== Cavia porcellus RPS18 Uncharacterized protein ==

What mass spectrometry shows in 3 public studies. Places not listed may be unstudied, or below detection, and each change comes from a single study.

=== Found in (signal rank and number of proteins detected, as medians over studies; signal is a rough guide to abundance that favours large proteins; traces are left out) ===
* sclera — rank 590 of 6100 (1 study)
* retina — rank 1100 of 6600 (1 study)
* choroid — rank 1700 of 6700 (1 study)
* cochlea — rank 880 of 1300 (1 study)

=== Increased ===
* left ventricle free wall of guinea pig hearts | aortic constriction plus isoproterenol heart failure vs sham control | 1.3× (n=4)